== Streptomyces coelicolor SCO2440 – Transcriptional regulator ==

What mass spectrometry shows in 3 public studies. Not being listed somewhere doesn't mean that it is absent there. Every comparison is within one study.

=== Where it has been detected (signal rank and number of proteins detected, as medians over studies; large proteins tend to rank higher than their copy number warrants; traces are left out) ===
* cultured cells | no. 1000 of 1900 (2 studies, 880 to 1100)

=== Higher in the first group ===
* strain 2H1A vs wild type, in Streptomyces coelicolor colonies grown on SFM agar: quantified only in 2H1A (n=3)
* strain 2H1I vs wild type, in Streptomyces coelicolor colonies grown on SFM agar: quantified only in 2H1I (n=3)
* strain 8H1B vs wild type, in Streptomyces coelicolor colonies grown on SFM agar: quantified only in 8H1B (n=3)
* strain 9H1B vs wild type, in Streptomyces coelicolor colonies grown on SFM agar: quantified only in 9H1B (n=3)